**lepA, Elongation factor 4 in Zymomonas mobilis**

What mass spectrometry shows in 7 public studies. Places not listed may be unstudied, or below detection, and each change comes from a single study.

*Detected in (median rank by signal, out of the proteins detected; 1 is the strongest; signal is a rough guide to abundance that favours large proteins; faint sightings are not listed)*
  cultured cells  no. 280 of 1500 (7 studies, 220 to 410)

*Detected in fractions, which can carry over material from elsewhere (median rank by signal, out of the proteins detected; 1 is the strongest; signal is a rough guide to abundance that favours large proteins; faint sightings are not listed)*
  cultured cells, culture medium  no. 240 of 1200 (1 study)

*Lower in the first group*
  100% hydrolysate vs minimal medium — Zymomonas mobilis ZM4 cultures grown anaerobically — 2x (n=3)